## Atp6v1a (V-type proton ATPase catalytic subunit A) in Cricetulus griseus

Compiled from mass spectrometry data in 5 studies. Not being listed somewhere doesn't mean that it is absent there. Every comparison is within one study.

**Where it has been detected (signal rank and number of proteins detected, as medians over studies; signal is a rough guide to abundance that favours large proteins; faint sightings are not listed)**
CHO-K1 cells: rank 490 of 4400 (3 studies, 320 to 860)
CHO-K1GS cells: rank 1200 of 4700 (1 study)

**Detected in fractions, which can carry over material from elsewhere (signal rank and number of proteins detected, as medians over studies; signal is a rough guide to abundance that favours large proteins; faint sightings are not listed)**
CHO cells, culture medium: rank 310 of 1400 (1 study)

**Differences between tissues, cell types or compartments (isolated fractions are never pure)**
Cricetulus griseus CHO-K1 cells; small extracellular vesicles vs microvesicles, late death phase: quantified only in EV late death (n=2)
Cricetulus griseus CHO-K1 cells; small extracellular vesicles vs soluble host cell protein, late death phase: quantified only in EV late death (n=2)